# adprs – ADP-ribosylhydrolase ARH3, Danio rerio

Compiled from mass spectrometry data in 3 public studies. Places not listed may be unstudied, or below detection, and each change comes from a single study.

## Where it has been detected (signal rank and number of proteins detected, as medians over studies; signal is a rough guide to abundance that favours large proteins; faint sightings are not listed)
  embryo; no. 3200 of 7700 (1 study)
  PAC2 cells; no. 3000 of 6400 (1 study)
  sperm; no. 3000 of 4700 (1 study)